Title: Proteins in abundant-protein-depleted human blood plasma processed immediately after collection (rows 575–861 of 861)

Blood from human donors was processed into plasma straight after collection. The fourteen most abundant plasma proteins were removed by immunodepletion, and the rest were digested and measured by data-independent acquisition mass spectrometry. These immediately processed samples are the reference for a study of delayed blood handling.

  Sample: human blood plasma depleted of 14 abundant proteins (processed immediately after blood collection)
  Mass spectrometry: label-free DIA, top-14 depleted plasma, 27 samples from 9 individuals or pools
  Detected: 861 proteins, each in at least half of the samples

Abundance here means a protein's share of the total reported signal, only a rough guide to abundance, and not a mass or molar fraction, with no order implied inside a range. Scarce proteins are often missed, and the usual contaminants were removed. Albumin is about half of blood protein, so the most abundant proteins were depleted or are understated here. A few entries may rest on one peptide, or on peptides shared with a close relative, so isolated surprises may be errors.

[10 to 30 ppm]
symbol	accession	name
ACAN	P16112	Aggrecan core protein
ACTA1	P68133	Actin, alpha skeletal muscle
ACTN1	P12814	Alpha-actinin-1
ADAMTSL2	Q86TH1	ADAMTS-like protein 2
ADGRE5	P48960	Adhesion G protein-coupled receptor E5
ADGRL4	Q9HBW9	Adhesion G protein-coupled receptor L4
ADSL	P30566	Adenylosuccinate lyase
AHCY	P23526	Adenosylhomocysteinase
AK1	P00568	Adenylate kinase isoenzyme 1
ALAD	P13716	Delta-aminolevulinic acid dehydratase
ANK1	P16157	Ankyrin-1
ANTXR2	P58335	Anthrax toxin receptor 2
ARG1	P05089	Arginase-1
ART3	Q13508	Ecto-ADP-ribosyltransferase 3
ASL	P04424	Argininosuccinate lyase
B3GNT8	Q7Z7M8	UDP-GlcNAc:betaGal beta-1,3-N-acetylglucosaminyltransferase 8
B4GALT1	P15291	Beta-1,4-galactosyltransferase 1
B4GAT1	O43505	Beta-1,4-glucuronyltransferase 1
BASP1	P80723	Brain acid soluble protein 1
BPIFB1	Q8TDL5	BPI fold-containing family B member 1
C1QTNF3	Q9BXJ4	Complement C1q tumor necrosis factor-related protein 3
CALM1	P0DP23	Calmodulin-1
CAPN1	P07384	Calpain-1 catalytic subunit
CCN2	P29279	CCN family member 2
CDH2	P19022	Cadherin-2
CDH6	P55285	Cadherin-6
CDHR5	Q9HBB8	Cadherin-related family member 5
CHGA	P10645	Chromogranin-A
CILP2	Q8IUL8	Cartilage intermediate layer protein 2
CKM	P06732	Creatine kinase M-type
CLIC1	O00299	Chloride intracellular channel protein 1
CLSTN1	O94985	Calsyntenin-1
CNTN4	Q8IWV2	Contactin-4
COL15A1	P39059	Collagen alpha-1(XV) chain
COL3A1	P02461	Collagen alpha-1(III) chain
COL6A2	P12110	Collagen alpha-2(VI) chain
CR2	P20023	Complement receptor type 2
CREG1	O75629	Protein CREG1
CSF1	P09603	Macrophage colony-stimulating factor 1
CTSC	P53634	Dipeptidyl peptidase 1
CTSF	Q9UBX1	Cathepsin F
CTSG	P08311	Cathepsin G
CTSL	P07711	Procathepsin L
DDA1	Q9BW61	DET1- and DDB1-associated protein 1
DHX38	Q92620	Pre-mRNA-splicing factor ATP-dependent RNA helicase PRP16
DKK3	Q9UBP4	Dickkopf-related protein 3
EFEMP2	O95967	EGF-containing fibulin-like extracellular matrix protein 2
EGFR	P00533	Epidermal growth factor receptor
EIF3G	O75821	Eukaryotic translation initiation factor 3 subunit G
EIF5A	P63241	Eukaryotic translation initiation factor 5A-1
ENG	P17813	Endoglin
ENPEP	Q07075	Glutamyl aminopeptidase
EPB41	P11171	Protein 4.1
EPHA1	P21709	Ephrin type-A receptor 1
ERAP1	Q9NZ08	Endoplasmic reticulum aminopeptidase 1
ESD	P10768	S-formylglutathione hydrolase
EXT1	Q16394	Exostosin-1
EXT2	Q93063	Exostosin-2
FABP1	P07148	Fatty acid-binding protein, liver
FABP4	P15090	Fatty acid-binding protein, adipocyte
FABP5	Q01469	Fatty acid-binding protein 5
FAM3C	Q92520	Protein FAM3C
FBXO21	O94952	F-box only protein 21
FGD6	Q6ZV73	FYVE, RhoGEF and PH domain-containing protein 6
FGFBP2	Q9BYJ0	Fibroblast growth factor-binding protein 2
FLNA	P21333	Filamin-A
FUCA1	P04066	Tissue alpha-L-fucosidase
FUCA2	Q9BTY2	Plasma alpha-L-fucosidase
GKN1	Q9NS71	Gastrokine-1
GLO1	Q04760	Lactoylglutathione lyase
GPI	P06744	Glucose-6-phosphate isomerase
GPT	P24298	Alanine aminotransferase 1
GPX1	P07203	Glutathione peroxidase 1
GRN	P28799	Progranulin
GSTP1	P09211	Glutathione S-transferase P
H2BC11	P06899	Histone H2B type 1-J
H4C1	P62805	Histone H4
HAGH	Q16775	Hydroxyacylglutathione hydrolase, mitochondrial
HBG2	P69892	Hemoglobin subunit gamma-2
HPD	P32754	4-hydroxyphenylpyruvate dioxygenase
HPRT1	P00492	Hypoxanthine-guanine phosphoribosyltransferase
HYAL1	Q12794	Hyaluronidase-1
ICAM3	P32942	Intercellular adhesion molecule 3
IDH1	O75874	Isocitrate dehydrogenase [NADP] cytoplasmic
IGFBP1	P08833	Insulin-like growth factor-binding protein 1
IGHV3-21	A0A0B4J1V1	Immunoglobulin heavy variable 3-21
IGHV3-38	A0A0C4DH36	Probable non-functional immunoglobulin heavy variable 3-38
IGHV3-64D	A0A0J9YX35	Immunoglobulin heavy variable 3-64D
IGKJ1	A0A0A0MT89	Immunoglobulin kappa joining 1
IGKV1-17	P01599	Immunoglobulin kappa variable 1-17
IGKV1-39	P01597	Immunoglobulin kappa variable 1-39
IGKV1-5	P01602	Immunoglobulin kappa variable 1-5
IGKV1-8	A0A0C4DH67	Immunoglobulin kappa variable 1-8
IGLV1-36	A0A0B4J1U3	Immunoglobulin lambda variable 1-36
IGLV3-10	A0A075B6K4	Immunoglobulin lambda variable 3-10
IGLV3-12	A0A075B6K2	Immunoglobulin lambda variable 3-12
IGLV3-16	A0A075B6K0	Immunoglobulin lambda variable 3-16
INHBE	P58166	Inhibin beta E chain
ITGA2	P17301	Integrin alpha-2
LAMC1	P11047	Laminin subunit gamma-1
LCN2	P80188	Neutrophil gelatinase-associated lipocalin
LDLR	P01130	Low-density lipoprotein receptor
LILRA2	Q8N149	Leukocyte immunoglobulin-like receptor subfamily A member 2
LOX	P28300	Protein-lysine 6-oxidase
LTBP2	Q14767	Latent-transforming growth factor beta-binding protein 2
MADCAM1	Q13477	Mucosal addressin cell adhesion molecule 1
MAN2A1	Q16706	Alpha-mannosidase 2
MANSC1	Q9H8J5	MANSC domain-containing protein 1
MFAP4	P55083	Microfibril-associated glycoprotein 4
MFAP5	Q13361	Microfibrillar-associated protein 5
MRC2	Q9UBG0	C-type mannose receptor 2
MSLN	Q13421	Mesothelin
MYH9	P35579	Myosin-9
MYL6	P60660	Myosin light polypeptide 6
NCAM2	O15394	Neural cell adhesion molecule 2
NENF	Q9UMX5	Neudesin
NOTCH1	P46531	Neurogenic locus notch homolog protein 1
NOTCH2	Q04721	Neurogenic locus notch homolog protein 2
NOTCH3	Q9UM47	Neurogenic locus notch homolog protein 3
NPC2	P61916	NPC intracellular cholesterol transporter 2
NRCAM	Q92823	Neuronal cell adhesion molecule
NRP2	O60462	Neuropilin-2
OLFM2	O95897	Noelin-2
OSMR	Q99650	Oncostatin-M-specific receptor subunit beta
P0DOX3	P0DOX3	Immunoglobulin delta heavy chain
PAM	P19021	Peptidyl-glycine alpha-amidating monooxygenase
PDCD1LG2	Q9BQ51	Programmed cell death 1 ligand 2
PDGFRB	P09619	Platelet-derived growth factor receptor beta
PDIA4	P13667	Protein disulfide-isomerase A4
PEAR1	Q5VY43	Platelet endothelial aggregation receptor 1
PGAM1	P18669	Phosphoglycerate mutase 1
PGLYRP1	O75594	Peptidoglycan recognition protein 1
PLD4	Q96BZ4	5'-3' exonuclease PLD4
PLXNB1	O43157	Plexin-B1
PLXNB2	O15031	Plexin-B2
PRAP1	Q96NZ9	Proline-rich acidic protein 1
PRCP	P42785	Lysosomal Pro-X carboxypeptidase
PRNP	P04156	Major prion protein
PSMA2	P25787	Proteasome subunit alpha type-2
PSMA3	P25788	Proteasome subunit alpha type-3
PSMA4	P25789	Proteasome subunit alpha type-4
PSMA8	Q8TAA3	Proteasome subunit alpha-type 8
PSMB1	P20618	Proteasome subunit beta type-1
PTPRS	Q13332	Receptor-type tyrosine-protein phosphatase S
PTPRZ1	P23471	Receptor-type tyrosine-protein phosphatase zeta
RAN	P62826	GTP-binding nuclear protein Ran
RAP1A	P62834	Ras-related protein Rap-1A
RDX	P35241	Radixin
RECK	O95980	Reversion-inducing cysteine-rich protein with Kazal motifs
REG3A	Q06141	Regenerating islet-derived protein 3-alpha
RELN	P78509	Reelin
RNH1	P13489	Ribonuclease inhibitor
SCAPER	Q9BY12	S phase cyclin A-associated protein in the endoplasmic reticulum
SECTM1	Q8WVN6	Secreted and transmembrane protein 1
SH3BGRL	O75368	Adapter SH3BGRL
SLC2A1	P11166	Solute carrier family 2, facilitated glucose transporter member 1
SNCA	P37840	Alpha-synuclein
SPARC	P09486	SPARC
SPINK5	Q9NQ38	Serine protease inhibitor Kazal-type 5
TAGLN2	P37802	Transgelin-2
TIE1	P35590	Tyrosine-protein kinase receptor Tie-1
TLN1	Q9Y490	Talin-1
TPM2	P07951	Tropomyosin beta chain
TRHDE	Q9UKU6	Thyrotropin-releasing hormone-degrading ectoenzyme
TUBA1B	P68363	Tubulin alpha-1B chain
TUBA8	Q9NY65	Tubulin alpha-8 chain
TUBB2B	Q9BVA1	Tubulin beta-2B chain
UBC	P0CG48	Polyubiquitin-C
VCP	P55072	Transitional endoplasmic reticulum ATPase
VSIG4	Q9Y279	V-set and immunoglobulin domain-containing protein 4
WDR1	O75083	WD repeat-containing protein 1
YWHAB	P31946	14-3-3 protein beta/alpha
YWHAE	P62258	14-3-3 protein epsilon
ZNF225	Q9UK10	Zinc finger protein 225

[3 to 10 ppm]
gene	protein_id	protein
ACLY	P53396	ATP-citrate synthase
ACP1	P24666	Low molecular weight phosphotyrosine protein phosphatase
ADH1A	P07327	Alcohol dehydrogenase 1A
ADH4	P08319	All-trans-retinol dehydrogenase [NAD(+)] ADH4
ALPL	P05186	Alkaline phosphatase, tissue-nonspecific isozyme
AMY2A	P04746	Pancreatic alpha-amylase
ANTXR1	Q9H6X2	Anthrax toxin receptor 1
ARHGDIA	P52565	Rho GDP-dissociation inhibitor 1
ARID1A	O14497	AT-rich interactive domain-containing protein 1A
ATIC	P31939	Bifunctional purine biosynthesis protein ATIC
BLVRA	P53004	Biliverdin reductase A
BMP1	P13497	Bone morphogenetic protein 1
CAPNS1	P04632	Calpain small subunit 1
CBR1	P16152	Carbonyl reductase [NADPH] 1
CCL18	P55774	C-C motif chemokine 18
CCT2	P78371	T-complex protein 1 subunit beta
CCT8	P50990	T-complex protein 1 subunit theta
CD84	Q9UIB8	SLAM family member 5
CDHR2	Q9BYE9	Cadherin-related family member 2
CES1	P23141	Liver carboxylesterase 1
CHRDL1	Q9BU40	Chordin-like protein 1
CORO1A	P31146	Coronin-1A
CR1	P17927	Complement receptor type 1
DMKN	Q6E0U4	Dermokine
EEF1A1	P68104	Elongation factor 1-alpha 1
EIF5AL1	Q6IS14	Eukaryotic translation initiation factor 5A-1-like
ERAP2	Q6P179	Endoplasmic reticulum aminopeptidase 2
ERP44	Q9BS26	Endoplasmic reticulum resident protein 44
F8	P00451	Coagulation factor VIII
FAP	Q12884	Prolyl endopeptidase FAP
FERMT3	Q86UX7	Fermitin family homolog 3
FKBP1A	P62942	Peptidyl-prolyl cis-trans isomerase FKBP1A
FLNC	Q14315	Filamin-C
FSTL4	Q6MZW2	Follistatin-related protein 4
GALNT2	Q10471	Polypeptide N-acetylgalactosaminyltransferase 2
GANAB	Q14697	Neutral alpha-glucosidase AB
GCLC	P48506	Glutamate--cysteine ligase catalytic subunit
GDI1	P31150	Rab GDP dissociation inhibitor alpha
GGCT	O75223	Gamma-glutamylcyclotransferase
GHR	P10912	Growth hormone receptor
GLOD4	Q9HC38	Glyoxalase domain-containing protein 4
GLRX	P35754	Glutaredoxin-1
GM2A	P17900	Ganglioside GM2 activator
GP5	P40197	Platelet glycoprotein V
HAVCR2	Q8TDQ0	Hepatitis A virus cellular receptor 2
HLA-C	P10321	HLA class I histocompatibility antigen, C alpha chain
HMBS	P08397	Porphobilinogen deaminase
HMCN2	Q8NDA2	Hemicentin-2
HSP90AA1	P07900	Heat shock protein HSP 90-alpha
IGHD	P01880	Immunoglobulin heavy constant delta
IGHV1-45	A0A0A0MS14	Immunoglobulin heavy variable 1-45
IGHV1-46	P01743	Immunoglobulin heavy variable 1-46
IGHV1-69	P01742	Immunoglobulin heavy variable 1-69
IGHV3-30-3	P0DP02	Immunoglobulin heavy variable 3-30-3
IGKV6-21	A0A0C4DH24	Immunoglobulin kappa variable 6-21
IGKV6D-21	A0A0A0MT36	Immunoglobulin kappa variable 6D-21
IGLV1-44	P01699	Immunoglobulin lambda variable 1-44
IGLV1-51	P01701	Immunoglobulin lambda variable 1-51
IGLV2-18	A0A075B6J9	Immunoglobulin lambda variable 2-18
IL1R2	P27930	Interleukin-1 receptor type 2
ITGA2B	P08514	Integrin alpha-IIb
ITGB3	P05106	Integrin beta-3
KCTD12	Q96CX2	BTB/POZ domain-containing protein KCTD12
L1CAM	P32004	Neural cell adhesion molecule L1
LAMB2	P55268	Laminin subunit beta-2
LIPC	P11150	Hepatic triacylglycerol lipase
LXN	Q9BS40	Latexin
MED30	Q96HR3	Mediator of RNA polymerase II transcription subunit 30
MERTK	Q12866	Tyrosine-protein kinase Mer
MGAT1	P26572	Alpha-1,3-mannosyl-glycoprotein 2-beta-N-acetylglucosaminyltransferase
NCL	P19338	Nucleolin
NUTF2	P61970	Nuclear transport factor 2
PCDH12	Q9NPG4	Protocadherin-12
PDCD10	Q9BUL8	Programmed cell death protein 10
PFDN1	O60925	Prefoldin subunit 1
PITHD1	Q9GZP4	PITH domain-containing protein 1
PPIB	P23284	Peptidyl-prolyl cis-trans isomerase B
PPIC	P45877	Peptidyl-prolyl cis-trans isomerase C
PRKDC	P78527	DNA-dependent protein kinase catalytic subunit
PSMA7	O14818	Proteasome subunit alpha type-7
PSMB3	P49720	Proteasome subunit beta type-3
PSMB4	P28070	Proteasome subunit beta type-4
PSMB5	P28074	Proteasome subunit beta type-5
PSME1	Q06323	Proteasome activator complex subunit 1
PTPRK	Q15262	Receptor-type tyrosine-protein phosphatase kappa
QPCT	Q16769	Glutaminyl-peptide cyclotransferase
QSOX2	Q6ZRP7	Sulfhydryl oxidase 2
RETN	Q9HD89	Resistin
RNASE2	P10153	Non-secretory ribonuclease
SELE	P16581	E-selectin
SELP	P16109	P-selectin
SENP5	Q96HI0	Sentrin-specific protease 5
SFTPA2	Q8IWL1	Pulmonary surfactant-associated protein A2
SFTPD	P35247	Pulmonary surfactant-associated protein D
SIGLEC5	O15389	Sialic acid-binding Ig-like lectin 5
SPINK1	P00995	Serine protease inhibitor Kazal-type 1
ST13P4	Q8IZP2	Putative protein FAM10A4
STAB1	Q9NY15	Stabilin-1
STIP1	P31948	Stress-induced-phosphoprotein 1
STOM	P27105	Stomatin
TBCA	O75347	Tubulin-specific chaperone A
TCN1	P20061	Transcobalamin-1
TDRD5	Q8NAT2	Tudor domain-containing protein 5
TGFBR3	Q03167	Transforming growth factor beta receptor type 3
TGOLN2	O43493	Trans-Golgi network integral membrane protein 2
TUBA4A	P68366	Tubulin alpha-4A chain
UBE2V1	Q13404	Ubiquitin-conjugating enzyme E2 variant 1
USP14	P54578	Ubiquitin carboxyl-terminal hydrolase 14
VAT1	Q99536	Synaptic vesicle membrane protein VAT-1 homolog
YWHAG	P61981	14-3-3 protein gamma

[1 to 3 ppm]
gene_name	accession	protein_name
ARPC3	O15145	Actin-related protein 2/3 complex subunit 3
LAMA2	P24043	Laminin subunit alpha-2
ZYX	Q15942	Zyxin